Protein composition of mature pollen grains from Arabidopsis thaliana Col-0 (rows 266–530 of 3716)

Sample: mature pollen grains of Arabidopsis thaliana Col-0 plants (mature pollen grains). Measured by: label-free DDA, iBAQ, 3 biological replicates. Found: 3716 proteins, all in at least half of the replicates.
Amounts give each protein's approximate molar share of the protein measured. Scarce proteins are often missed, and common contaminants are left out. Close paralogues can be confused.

gene,name,share (%)
At1g48610,Putative DNA-binding protein At1g48610,0.068
RPS25D/RPS25A,Small ribosomal subunit protein eS25x,0.067
UKL2,"Uridine/cytidine kinase UKL1, chloroplastic",0.067
RPN3A,26S proteasome non-ATPase regulatory subunit 3 homolog A,0.066
PGM2,"Probable 2,3-bisphosphoglycerate-independent phosphoglycerate mutase 2",0.066
CCT3,T-complex protein 1 subunit gamma,0.066
At4g34450,Coatomer subunit gamma,0.066
At2g27730,"Uncharacterized protein At2g27730, mitochondrial",0.066
TUBB4,Tubulin beta-4 chain,0.065
PRS5,"Ribose-phosphate pyrophosphokinase 5, chloroplastic",0.064
PGM1,"2,3-bisphosphoglycerate-independent phosphoglycerate mutase 1",0.064
BOB1,Protein BOBBER 1,0.064
PBE1,Proteasome subunit beta type-5-A,0.064
RPL19B,Large ribosomal subunit protein eL19z,0.064
NAP1;1,Nucleosome assembly protein 1;1,0.064
CPN60B2,"Chaperonin 60 subunit beta 2, chloroplastic",0.063
GRF5,14-3-3-like protein GF14 upsilon,0.063
CCT2,T-complex protein 1 subunit beta,0.063
At2g36580,Pyruvate kinase,0.063
GAMMACA2,"Gamma carbonic anhydrase 2, mitochondrial",0.063
At3g13930,"Dihydrolipoyllysine-residue acetyltransferase component 2 of pyruvate dehydrogenase complex, mitochondrial",0.063
NDB2,"External alternative NAD(P)H-ubiquinone oxidoreductase B2, mitochondrial",0.062
MDH2,"Malate dehydrogenase 2, cytoplasmic",0.062
PAP14,Probable inactive purple acid phosphatase 14,0.062
CPN60,"Chaperonin CPN60, mitochondrial",0.061
BTF3,Basic transcription factor 3,0.061
MIRO1,Mitochondrial Rho GTPase 1,0.061
PUR5,"Phosphoribosylformylglycinamidine cyclo-ligase, chloroplastic",0.061
PEG9,Galactose mutarotase,0.061
RPL13AA,Large ribosomal subunit protein uL13z,0.06
RBCS-1A,"Ribulose bisphosphate carboxylase small subunit 1A, chloroplastic",0.059
At5g05010,Coatomer subunit delta,0.059
At2g18110,Elongation factor 1-delta 2,0.059
At1g52360,Coatomer subunit beta'-2,0.059
GRF1,14-3-3-like protein GF14 chi,0.058
RPT3,26S proteasome regulatory subunit 6B homolog,0.058
TUBB7,Tubulin beta-7 chain,0.058
NAP1;2,Nucleosome assembly protein 1;2,0.058
FD3,"Ferredoxin-3, chloroplastic",0.058
NDPK3,"Nucleoside diphosphate kinase III, chloroplastic/mitochondrial",0.057
CP29B,"RNA-binding protein CP29B, chloroplastic",0.057
CYP19-3,Peptidyl-prolyl cis-trans isomerase CYP19-3,0.057
At1g73050,(R)-mandelonitrile lyase-like,0.057
ACO2,"Aconitate hydratase 2, mitochondrial",0.057
CPN10,"10 kDa chaperonin, mitochondrial",0.057
BCA1,"Beta carbonic anhydrase 1, chloroplastic",0.057
ATS1,"Glycerol-3-phosphate acyltransferase, chloroplastic",0.056
SEC13B,Protein transport protein SEC13 homolog B,0.056
CuAOzeta,"Amine oxidase [copper-containing] zeta, peroxisomal",0.056
UBA1,Ubiquitin-activating enzyme E1 1,0.056
At1g62020,Coatomer subunit alpha-1,0.055
F15H11.2,At1g70770,0.055
RPS11C,Small ribosomal subunit protein uS17x,0.055
GLN2,"Glutamine synthetase, chloroplastic/mitochondrial",0.055
PSAE2,"Photosystem I reaction center subunit IV B, chloroplastic",0.054
RPL7C,Large ribosomal subunit protein uL30x,0.054
Y14,RNA-binding protein Y14,0.054
TSN2,Ribonuclease TUDOR 2,0.054
DRP1C,Phragmoplastin DRP1C,0.053
RPS15C,Small ribosomal subunit protein uS19y,0.053
INVB,Probable alkaline/neutral invertase B,0.053
ATPA,"ATP synthase subunit alpha, mitochondrial",0.053
At1g09620,"Leucine--tRNA ligase, cytoplasmic",0.053
TMN12,Transmembrane 9 superfamily member 12,0.053
FUM1,"Fumarate hydratase 1, mitochondrial",0.053
RH11,DEAD-box ATP-dependent RNA helicase 11,0.052
At1g07660,Histone H4,0.052
RANBP1A,Ran-binding protein 1 homolog a,0.052
At4g39680,SAP domain-containing protein,0.052
RBP45A,Polyadenylate-binding protein RBP45A,0.051
At5g26710,"Glutamate--tRNA ligase, cytoplasmic",0.051
RBP45C,Polyadenylate-binding protein RBP45C,0.051
psbC,Photosystem II CP43 reaction center protein,0.05
GDCST,"Aminomethyltransferase, mitochondrial",0.05
CP31A,"31 kDa ribonucleoprotein, chloroplastic",0.05
At2g20420,"Succinate--CoA ligase [ADP-forming] subunit beta, mitochondrial",0.05
CSN5A,COP9 signalosome complex subunit 5a,0.05
MQD19.19,Aluminum induced protein with YGL and LRDR motifs,0.05
SEC31B,Protein transport protein SEC31 homolog B,0.049
EMB1467,"NADH dehydrogenase [ubiquinone] iron-sulfur protein 1, mitochondrial",0.049
RPL19C,Large ribosomal subunit protein eL19y,0.049
CTIMC,"Triosephosphate isomerase, cytosolic",0.049
RPL26B,Large ribosomal subunit protein uL24y,0.049
RAD23D,Ubiquitin receptor RAD23d,0.048
AXS2,UDP-D-apiose/UDP-D-xylose synthase 2,0.048
CYC1-1,"Cytochrome c1 1, heme protein, mitochondrial",0.048
At5g25754,Eukaryotic translation initiation factor 3 subunit L,0.048
At4g02580,"NADH dehydrogenase [ubiquinone] flavoprotein 2, mitochondrial",0.048
HMGB15,High mobility group B protein 15,0.048
SBT5.4,Subtilisin-like protease SBT5.4,0.048
CCT8,T-complex protein 1 subunit theta,0.048
LHCB1.2/LHCB1.1/LHCB1.3,"Chlorophyll a-b binding protein 3, chloroplastic",0.048
At2g40660,"Nucleic acid-binding, OB-fold-like protein",0.048
PCNA2,Proliferating cell nuclear antigen 2,0.048
HDT4,Histone deacetylase HDT4,0.048
CSP1,Cold shock protein 1,0.048
At3g55410,"2-oxoglutarate dehydrogenase, mitochondrial",0.047
RGGB,RGG repeats nuclear RNA binding protein B,0.047
PPI1,Proton pump-interactor 1,0.047
COX5B-2,"Cytochrome c oxidase subunit 5b-2, mitochondrial",0.047
At2g04520,Eukaryotic translation initiation factor 4C,0.047
ACX1,Peroxisomal acyl-coenzyme A oxidase 1,0.047
At2g40290,Eukaryotic translation initiation factor 2 subunit alpha homolog,0.047
LAP1,Leucine aminopeptidase 1,0.047
At5g52840,"Probable NADH dehydrogenase [ubiquinone] 1 alpha subcomplex subunit 5, mitochondrial",0.046
AAC1,"ADP,ATP carrier protein 1, mitochondrial",0.046
DRP2B,Dynamin-2B,0.046
MGO3.7,Protein kinase superfamily protein,0.046
ACT8/ACT2,Actin-8,0.046
GAPC2,"Glyceraldehyde-3-phosphate dehydrogenase GAPC2, cytosolic",0.046
At1g74150,Galactose oxidase/kelch repeat superfamily protein,0.046
CHC1,Clathrin heavy chain 1,0.045
GRF9,14-3-3-like protein GF14 mu,0.045
TS1,"Threonine synthase 1, chloroplastic",0.045
SGT1B,Protein SGT1 homolog B,0.045
ALBA1,Alba DNA/RNA-binding protein,0.045
MPPalpha1,"Probable mitochondrial-processing peptidase subunit alpha-1, mitochondrial",0.045
At1g25211/At1g25150/At1g25055/…,F-box/kelch-repeat protein At1g25211,0.045
COX5B-1,"Cytochrome c oxidase subunit 5b-1, mitochondrial",0.044
PRP19B,Pre-mRNA-processing factor 19 homolog 2,0.044
At3g49470,Nascent polypeptide-associated complex subunit alpha-like protein 2,0.044
FES1A,Fes1A,0.044
HSP90-1,Heat shock protein 90-1,0.044
At2g25970,F17H15.1/F17H15.1,0.044
PFP-BETA1,Pyrophosphate--fructose 6-phosphate 1-phosphotransferase subunit beta 1,0.044
E1 ALPHA,"Pyruvate dehydrogenase E1 component subunit alpha-1, mitochondrial",0.044
PUB46,Putative U-box domain-containing protein 46,0.044
RPT6A,26S proteasome regulatory subunit 8 homolog A,0.043
LA1,La protein 1,0.043
UBC30,Ubiquitin-conjugating enzyme E2 30,0.043
TUBA3/TUBA5,Tubulin alpha-3 chain,0.043
SPDSYN1,Spermidine synthase 1,0.043
ESM1,GDSL esterase/lipase ESM1,0.043
RPL8C,Large ribosomal subunit protein uL2x,0.043
IMPA3,Importin subunit alpha-3,0.043
RPL35AD,Large ribosomal subunit protein eL33x,0.043
TIF3D1,Eukaryotic translation initiation factor 3 subunit D,0.043
CPN20,"20 kDa chaperonin, chloroplastic",0.043
RPL5A,Large ribosomal subunit protein uL18z,0.043
At2g31390,Probable fructokinase-1,0.042
At3g18410,NADH dehydrogenase [ubiquinone] 1 beta subcomplex subunit 10-B,0.042
CAM4/CAM1,Calmodulin-4,0.042
PAA1,Proteasome subunit alpha type-6-A,0.042
At1g04850,F13M7.16 protein,0.042
At2g45750,Probable methyltransferase PMT16,0.042
IMPA2,Importin subunit alpha-2,0.042
PP4R2L,Serine/threonine-protein phosphatase 4 regulatory subunit-like protein,0.042
At4g10260,Probable fructokinase-5,0.042
RPL35B,Large ribosomal subunit protein uL29y,0.042
SDH5,"Succinate dehydrogenase subunit 5, mitochondrial",0.041
CB5-A,Cytochrome b5 isoform A,0.041
At5g55070,"Dihydrolipoyllysine-residue succinyltransferase component of 2-oxoglutarate dehydrogenase complex 1, mitochondrial",0.041
At5g08180,H/ACA ribonucleoprotein complex subunit 2-like protein,0.041
RPS20B,Small ribosomal subunit protein uS10y,0.041
MPA1,Puromycin-sensitive aminopeptidase,0.041
AHA6,"ATPase 6, plasma membrane-type",0.041
At1g12570,At1g12570,0.041
SR34,Serine/arginine-rich-splicing factor SR34,0.041
MXC20.12,AT hook motif-containing protein,0.041
RPS19C,Small ribosomal subunit protein eS19x,0.041
PRXIIF,"Peroxiredoxin-2F, mitochondrial",0.04
TIF3F1,Eukaryotic translation initiation factor 3 subunit F,0.04
GLDP2,"Glycine dehydrogenase (decarboxylating) 2, mitochondrial",0.04
MRF3,MA3 DOMAIN-CONTAINING TRANSLATION REGULATORY FACTOR 3,0.04
At5g27470,"Serine--tRNA ligase, cytoplasmic",0.04
CYP20-1,Peptidyl-prolyl cis-trans isomerase CYP20-1,0.04
CCT5,T-complex protein 1 subunit epsilon,0.04
FKBP53,Peptidyl-prolyl cis-trans isomerase FKBP53,0.04
HTR2/At5g65350,Histone H3.1,0.04
At4g31490,Coatomer subunit beta-2,0.04
At5g13850,Nascent polypeptide-associated complex subunit alpha-like protein 3,0.04
ARF2-A/ARF1/ARF2-B,ADP-ribosylation factor 2-A,0.04
G6PD1,"Glucose-6-phosphate 1-dehydrogenase 1, chloroplastic",0.039
FKBP15-2,Peptidyl-prolyl cis-trans isomerase FKBP15-2,0.039
PBA1,Proteasome subunit beta type-6,0.039
At5g36230,ARM repeat superfamily protein,0.039
CCT1,T-complex protein 1 subunit alpha,0.039
psbA,Photosystem II protein D1,0.039
At3g17940,Aldose 1-epimerase,0.039
TPP2,Tripeptidyl-peptidase 2,0.039
CYTC-1,Cytochrome c-1,0.038
BTR1,Protein BTR1,0.038
Mge2,"GrpE protein homolog 2, mitochondrial",0.038
PBF1,Proteasome subunit beta type-1,0.038
ABCF1,ABC transporter F family member 1,0.038
GDI2,Guanosine nucleotide diphosphate dissociation inhibitor 2,0.038
MGO3.6,Protein kinase family protein,0.038
UBC10/UBC9/UBC8/…,Ubiquitin-conjugating enzyme E2 10,0.038
CYFBP,"Fructose-1,6-bisphosphatase, cytosolic",0.037
PPA2,Soluble inorganic pyrophosphatase 2,0.037
RBG4,"Glycine-rich RNA-binding protein 4, mitochondrial",0.037
RTNLB2,Reticulon-like protein B2,0.037
MORF6,"Multiple organellar RNA editing factor 6, mitochondrial",0.037
psbD,Photosystem II D2 protein,0.037
LETM1,Mitochondrial proton/calcium exchanger protein,0.037
MJC20.7,Metal-dependent protein hydrolase,0.037
At5g12110,Elongation factor 1-beta 1,0.037
OTU1,OVARIAN TUMOR DOMAIN-containing deubiquitinating enzyme 1,0.037
SYNC1,"Asparagine--tRNA ligase, cytoplasmic 1",0.037
RH9,"DEAD-box ATP-dependent RNA helicase 9, mitochondrial",0.037
FKBP15-1,Peptidyl-prolyl cis-trans isomerase FKBP15-1,0.037
MSG15.3,AT5g51950/MSG15_3,0.037
RH38,DEAD-box ATP-dependent RNA helicase 38,0.037
PAB4,Polyadenylate-binding protein 4,0.036
ACT4,Actin-4,0.036
PAB8,Polyadenylate-binding protein 8,0.036
POP2,"Gamma-aminobutyrate transaminase POP2, mitochondrial",0.036
ELF5A-3,Eukaryotic translation initiation factor 5A-3,0.036
PPC3,Phosphoenolpyruvate carboxylase 3,0.036
At3g52300,"ATP synthase subunit d, mitochondrial",0.036
RSZ22,Serine/arginine-rich splicing factor RSZ22,0.036
SDH2-2,"Succinate dehydrogenase [ubiquinone] iron-sulfur subunit 2, mitochondrial",0.036
PIN1,Peptidyl-prolyl cis-trans isomerase Pin1,0.035
SBT4.15,Subtilisin-like protease SBT4.15,0.035
RPS12A,Small ribosomal subunit protein eS12z,0.035
NOP5-1,Probable nucleolar protein 5-1,0.035
PSAT1,"Phosphoserine aminotransferase 1, chloroplastic",0.035
CLO,110 kDa U5 small nuclear ribonucleoprotein component CLO,0.035
CID6,Polyadenylate-binding protein-interacting protein 6,0.035
NAD9,NADH dehydrogenase [ubiquinone] iron-sulfur protein 3,0.035
NAA15,N-terminal acetyltransferase A complex auxiliary subunit NAA15,0.035
EIF4A3,Eukaryotic initiation factor 4A-III homolog,0.035
OST3B,Probable dolichyl-diphosphooligosaccharide--protein glycosyltransferase subunit 3B,0.035
HSP90-5,"Heat shock protein 90-5, chloroplastic",0.035
LTA3,"Dihydrolipoyllysine-residue acetyltransferase component 1 of pyruvate dehydrogenase complex, mitochondrial",0.035
CKA2,Casein kinase II subunit alpha-2,0.035
TOC75-3,"Protein TOC75-3, chloroplastic",0.035
psaC,Photosystem I iron-sulfur center,0.035
RBG3,"Glycine-rich RNA-binding protein 3, mitochondrial",0.035
RGP2,UDP-arabinopyranose mutase 2,0.035
EXL4,GDSL esterase/lipase EXL4,0.034
FMT,Clustered mitochondria protein,0.034
PGK1,"Phosphoglycerate kinase 1, chloroplastic",0.034
At1g01400,F6F3.20 protein,0.034
MTX1,Mitochondrial outer membrane import complex protein METAXIN,0.034
PGD2,"6-phosphogluconate dehydrogenase, decarboxylating 2",0.034
UXS4,UDP-glucuronic acid decarboxylase 4,0.034
OOP,"Organellar oligopeptidase A, chloroplastic/mitochondrial",0.034
RPL7AB,Large ribosomal subunit protein eL8y,0.034
CCT6B,T-complex protein 1 subunit zeta 2,0.034
At1g23190,"Probable phosphoglucomutase, cytoplasmic 1",0.034
OST1B,Dolichyl-diphosphooligosaccharide--protein glycosyltransferase subunit 1B,0.034
PSBO1,"Oxygen-evolving enhancer protein 1-1, chloroplastic",0.034
RPL9D,Large ribosomal subunit protein uL6x,0.034
RPN1A,26S proteasome non-ATPase regulatory subunit 2 homolog A,0.034
MSI4,WD-40 repeat-containing protein MSI4,0.033
RAT5/At4g27230/At1g51060,Histone H2A.6,0.033
At3g15020,"Malate dehydrogenase 2, mitochondrial",0.033
TIF3E1,Eukaryotic translation initiation factor 3 subunit E,0.033
CAND1,Cullin-associated NEDD8-dissociated protein 1,0.033
AGO5,Protein argonaute 5,0.033
IIL1,"3-isopropylmalate dehydratase large subunit, chloroplastic",0.033
RBG5,"Glycine-rich RNA-binding protein 5, mitochondrial",0.033
At3g27570,Sucrase/ferredoxin-like family protein,0.033
CSY2,"Citrate synthase 2, peroxisomal",0.033
At5g22880,Histone H2B.10,0.033
PER48,Putative Peroxidase 48,0.033
RPS7B,Small ribosomal subunit protein eS7y,0.033
LEA26,At2g44060,0.032
PDH2,"Pyruvate dehydrogenase E1 component subunit beta-1, mitochondrial",0.032
At1g29880,"Glycine--tRNA ligase, mitochondrial 1",0.032
RBP47C',Polyadenylate-binding protein RBP47C',0.032
At1g09640,Probable elongation factor 1-gamma 1,0.032
LACS9,"Long chain acyl-CoA synthetase 9, chloroplastic",0.032
EIF4A1,Eukaryotic initiation factor 4A-1,0.032